== Homo sapiens Nuclear RNA export factor 2 (NXF2) [Q9GZY0] ==

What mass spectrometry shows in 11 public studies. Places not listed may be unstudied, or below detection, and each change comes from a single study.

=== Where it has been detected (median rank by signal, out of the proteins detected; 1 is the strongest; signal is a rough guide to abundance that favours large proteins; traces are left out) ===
saliva [no. 430 of 1000 (1 study)]
testis [no. 2600 of 5700 (1 study)]
prostate tumor orthograft (Homo sapiens with Mus musculus) [no. 2000 of 3000 (1 study)]
22Rv1 cells [no. 3600 of 6300 (4 studies, 3200 to 4200)]
K562 cells [no. 4500 of 7700 (2 studies, 3900 to 5100)]
LNCaP cells [no. 5800 of 8800 (1 study)]

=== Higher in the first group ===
human 22Rv1 prostate cancer cells; PeS-9 (4 µM, 48 h) vs DMSO vehicle: quantified only in PeS-9 48 h (n=3)
human 22Rv1 prostate cancer cells vs human RWPE-1 benign prostate epithelial cells; 22Rv1 prostate cancer cells vs benign RWPE-1 cells, both in MEM: quantified only in 22Rv1 (n=3)
human LNCaP prostate cancer cells vs human RWPE-1 benign prostate epithelial cells; LNCaP prostate cancer cells vs benign RWPE-1 cells, both in MEM: quantified only in LNCaP (n=3)

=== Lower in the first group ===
human K562 chronic myeloid leukemia cells and their imatinib-resistant derivative ImR; imatinib-resistant ImR vs parental K562, both drug-free: 1.6x (n=4)